Mus musculus Cytohesin-2 (Cyth2)

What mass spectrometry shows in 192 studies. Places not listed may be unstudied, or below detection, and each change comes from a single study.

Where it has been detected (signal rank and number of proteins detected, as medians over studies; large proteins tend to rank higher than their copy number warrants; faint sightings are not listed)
• midbrain: no. 900 of 5100 (1 study)
• large intestine: no. 1500 of 7300 (1 study)
• neuroblastoma tumor: no. 1600 of 8200 (2 studies, 1400 to 1900)
• late 2-cell embryo: no. 1300 of 5200 (2 studies, 1200 to 1500)
• morula: no. 1200 of 4300 (2 studies, 860 to 1600)
• cortex: no. 1300 of 4200 (3 studies, 1200 to 1700)
• MII oocytes: no. 1400 of 5200 (3 studies, 1200 to 1600)
• late 1-cell embryo: no. 1400 of 5200 (2 studies, 1200 to 1700)
• oocytes: no. 1200 of 3700 (3 studies, 1000 to 3400)
• bone marrow: no. 1800 of 6200 (1 study)
• MIN6 cells: no. 2200 of 8300 (1 study)
• 4-cell embryo: no. 1500 of 3600 (2 studies, 1400 to 1500)
• embryonic cerebral cortex: no. 1900 of 6200 (2 studies, 1700 to 2200)
• cerebral cortex: no. 1700 of 4800 (14 studies, middle half 1300 to 1800)
• hippocampus: no. 1800 of 4800 (30 studies, middle half 1300 to 2200)
• pancreatic cancer cells: no. 2200 of 7100 (1 study)
• mIMCD3 cells: no. 2000 of 5400 (1 study)
• stomach: no. 2300 of 7400 (2 studies, 1200 to 3400)
• forebrain excitatory neurons: no. 1800 of 4700 (1 study)
• cortical neurons: no. 2000 of 5500 (7 studies, 590 to 2900)
• quadriceps muscle: no. 1900 of 4700 (2 studies, 1700 to 2000)
• brain: no. 2100 of 5700 (34 studies, middle half 1600 to 2700)
• blastocyst: no. 2000 of 5200 (2 studies, 1900 to 2100)
• small cell lung cancer cells: no. 2100 of 5700 (1 study)
• dentate gyrus granule cell layer: no. 1700 of 3700 (1 study)
• oocytes and preimplantation embryos: no. 1500 of 2600 (1 study)
• full-grown oocytes: no. 1700 of 3400 (1 study)
• dentate gyrus: no. 1800 of 3800 (2 studies, 1700 to 1900)
• frontal cortex: no. 2200 of 5400 (2 studies, 1900 to 2400)
• prefrontal cortex: no. 2300 of 5600 (4 studies, 2000 to 2500)
• corpus callosum: no. 2200 of 5100 (2 studies, 1700 to 2600)
• striatum: no. 2400 of 6100 (6 studies, 630 to 4000)
• olfactory bulb: no. 2200 of 5200 (2 studies, 1700 to 2800)
• pancreatic epithelial cells: no. 2300 of 5400 (1 study)
• C2C12 cells: no. 2700 of 7200 (1 study)
• hippocampal CA pyramidal cell layer: no. 2000 of 3800 (1 study)
• cerebellum: no. 2500 of 6000 (7 studies, 980 to 4100)
• 2-cell embryo: no. 1600 of 2200 (1 study)
• thalamus: no. 3100 of 8800 (1 study)
• Purkinje cells: no. 1700 of 2600 (1 study)
• testis: no. 2900 of 7200 (5 studies, 1500 to 4800)
• 1-cell embryo: no. 1700 of 2500 (1 study)
• neural progenitor cells: no. 2800 of 6300 (1 study)
• Hepa 1-6 cells: no. 2700 of 6100 (2 studies, 2200 to 3300)
• primary neurons: no. 3400 of 9200 (1 study)
• mixed forebrain culture: no. 2000 of 3300 (1 study)
• spermatocytes: no. 3000 of 7000 (1 study)
• lung adenocarcinoma cells: no. 2700 of 5500 (1 study)
• round spermatids: no. 2900 of 6100 (2 studies, 2600 to 3100)
• hepatoma cells: no. 3400 of 8600 (1 study)
• neocortex: no. 2700 of 5100 (1 study)
• cortical thymic epithelial cells: no. 2000 of 2900 (1 study)
• ML-1 cells: no. 3200 of 7000 (1 study)
• hypothalamus: no. 3200 of 6700 (4 studies, 2500 to 4500)
• cortical neurons (Mus musculus with West Nile virus): no. 2700 of 4800 (1 study)
• NSC-34 cells: no. 3200 of 6300 (1 study)
• kidney: no. 3600 of 7400 (3 studies, 1500 to 6300)
• LM3 cells: no. 3200 of 5800 (1 study)
• somites: no. 3600 of 7500 (1 study)
• anterior presomitic mesoderm: no. 3700 of 7500 (1 study)
• nucleus accumbens: no. 3200 of 5400 (1 study)
• colon epithelial cells: no. 3600 of 6800 (3 studies, 2900 to 4200)
• brainstem: no. 3100 of 5000 (2 studies, 2100 to 4100)
• pluripotent stem cells: no. 3700 of 7000 (1 study)
• lung: no. 4100 of 8500 (4 studies, 700 to 5200)
• spinal cord stem cell cultures: no. 4000 of 7700 (1 study)
• activated CD4+ T cells: no. 3200 of 4800 (1 study)
• embryonic fibroblasts: no. 4000 of 7700 (2 studies, 4000 to 4100)
• N9 microglia: no. 3700 of 6300 (1 study)
• spermatogonia: no. 4000 of 7300 (1 study)
• intestine: no. 4300 of 8000 (1 study)
• spinal cord: no. 3500 of 5300 (2 studies, 2200 to 4800)
• spinal cord neural stem cells: no. 3600 of 5400 (1 study)
• pancreas: no. 4200 of 7400 (2 studies)
• liver: no. 4300 of 7700 (2 studies, 1600 to 7000)
• cortical astrocytes: no. 4000 of 6500 (1 study)
• embryonic stem cells: no. 3900 of 6100 (6 studies, 2900 to 5600)
• posterior presomitic mesoderm: no. 4400 of 7400 (1 study)
• cancer-associated fibroblasts: no. 3800 of 5500 (1 study)
• intestinal epithelial cells: no. 4400 of 7300 (1 study)
• retina: no. 4500 of 7500 (2 studies, 4300 to 4700)
• Th2 cells: no. 4400 of 7100 (1 study)
• CGR8 cells: no. 4200 of 6000 (1 study)
• hippocampal neurons: no. 4900 of 8000 (1 study)
• colon: no. 5200 of 8800 (3 studies, 3100 to 6000)
• hematopoietic progenitor cells: no. 4500 of 6600 (1 study)
• dorsal root ganglion: no. 5500 of 8800 (2 studies, 5200 to 5800)

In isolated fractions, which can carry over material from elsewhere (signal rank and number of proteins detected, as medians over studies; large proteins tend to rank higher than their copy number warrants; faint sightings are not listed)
• striatum, synaptosomes: no. 1100 of 7800 (1 study)
• cortical neurons, membranes: no. 580 of 2100 (1 study)
• cerebral cortex, synaptoneurosomes: no. 1300 of 8600 (1 study)

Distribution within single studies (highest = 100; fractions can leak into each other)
• brain 100, kidney 31, liver 22
• lung 100, brain 97, stomach 78, kidney 69, down to bone marrow 44
• frontal cortex 100, olfactory bulb 86, striatum 69, hippocampus 65, down to tectum 43
• fractions of 4T1 cells: small extracellular vesicles 100, blebbisomes 82, large extracellular vesicles 71, motile vesicles 46, down to 2800 g pellet 11

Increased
• TLR9 ligand added vs none, in wild-type B cells stimulated with anti-IgM and anti-CD40 [splenic CD23+ B cells from mice, purified and stimulated in vitro]: 1.4x (n=4)
• TLR9 ligand added vs none, in Rock1 knockout B cells stimulated with anti-IgM and anti-CD40 [splenic CD23+ B cells from mice, purified and stimulated in vitro]: 1.6x (n=4)
• E15.5 vs E14 [neocortex lysate of CD-1 mice]: 2x (n=3)
• P0 vs E17 [neocortex lysate of CD-1 mice]: 1.7x (n=3)
• beta-cell Vps41 knockout vs floxed control [pancreatic islets of female mice]: 1.9x (n=3)
• round spermatids vs late diplotene spermatocytes [sorted male germ cells from mouse testis]: 1.5x (n=3)

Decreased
• FOXO inhibitor vs none, both under mTOR inhibitor for 5 days [single pre-implantation mouse embryos]: 1.6x (n=4)
• FOXO inhibitor vs none, both with L-carnitine under mTOR inhibitor for 5 days [single pre-implantation mouse embryos]: 1.6x (n=5)
• Compound 27 Elovl1 inhibitor (7 days) vs vehicle [membrane fraction of bone marrow cells from INR leukemic mice co-cultured with bone marrow endothelial cells]: 2.1x (n=3)
• CD3/CD28 activation for 48 h vs non-stimulated, empty vector [primary CD4+ T cells from mice transduced with an empty vector]: 1.6x (n=4)
• zygotene vs leptotene spermatocytes [sorted male germ cells from mouse testis]: 1.6x (n=3)

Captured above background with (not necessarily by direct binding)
• PSD95 turboID vs cytosolic turboID [streptavidin pull-downs of biotinylated proteins from mouse cortical neurons]: 3x (n=2)
• Myc-BirA*-TRIM67 deltaRING pull-down vs Myc-BirA* alone [streptavidin pull-downs of biotinylated proteins from cultured mouse embryonic cortical neurons]: 2.3x (n=2)
• PSD95 BioID pull-down vs luciferase BioID control [BioID streptavidin pull-downs from cultured mouse cortical neurons]: 3.1x (n=3)
• PSD95 intrabody-TurboID vs control TurboID, wild-type mice, 1 month [biotinylated proteins captured from hippocampal CA1 pyramidal neurons of mice]: 8x (n=4)
• PSD95 intrabody-TurboID vs control TurboID, AppNL-G-F mice, 1 month [biotinylated proteins captured from hippocampal CA1 pyramidal neurons of mice]: 4.9x (n=4)
• PSD95 intrabody-TurboID vs control TurboID, wild-type mice, 6 months [biotinylated proteins captured from hippocampal CA1 pyramidal neurons of mice]: 4.2x (n=4)
• PSD95 intrabody-TurboID vs control TurboID, AppNL-G-F mice, 6 months [biotinylated proteins captured from hippocampal CA1 pyramidal neurons of mice]: 5x (n=4); this study has 3 more such comparisons
• PSD-targeted TurboID vs no TurboID [streptavidin pull-downs from somatosensory cortex of Tlx3-Cre mice (layer 5 IT neurons)]: 6.8x (n=2)
• PSD-targeted TurboID vs cytoplasmic TurboID [streptavidin pull-downs from somatosensory cortex of Tlx3-Cre mice (layer 5 IT neurons)]: 4.7x (n=3)
• PSD-targeted TurboID vs no TurboID [streptavidin pull-downs from somatosensory cortex of Sim1-Cre mice (layer 5 PT neurons)]: 6.2x (n=2)
• PSD-targeted TurboID vs cytoplasmic TurboID [streptavidin pull-downs from somatosensory cortex of Sim1-Cre mice (layer 5 PT neurons)]: 4.9x (n=3)
• Anxa1-Cre APEX2 pull-down vs Cre-negative control, Lrrk2 G2019S vehicle [streptavidin pull-downs of APEX2-biotinylated proteins from the striatum of adult mice with Anxa1-Cre-targeted dopamine axons]: 150x (n=3)

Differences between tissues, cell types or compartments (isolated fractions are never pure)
• MoVes vs small EVs [extracellular vesicles from mouse 4T1 breast cancer cells]: 1.8x lower (n=3)
• MoVes vs large EVs [extracellular vesicles from mouse 4T1 breast cancer cells]: 1.6x lower (n=3)
• cerebellum vs hippocampus, males [Mus musculus synaptic membranes]: 2.3x lower (n=4)
• cerebellum vs frontal cortex [Mus musculus]: 2.1x lower (n=8)
• kidney vs brain [Mus musculus]: 3.3x lower (n=2)
• liver vs brain [Mus musculus]: 4.6x lower (n=2)
• nucleus vs cytosol [mouse neural stem cells]: 1.8x lower (n=4)

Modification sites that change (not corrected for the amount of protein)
• S392 phosphorylation (P63034): TrkC D240A;D242A knock-in vs wild type [cortex of 4-6 week-old mice]: 1.6x lower (n=4)
• Y235 phosphotyrosine (P63034): Fgfr2 lacking exon 18 vs full-length Fgfr2 [mouse NMuMG mammary epithelial cells stably expressing the indicated construct]: 3.1x lower (n=3)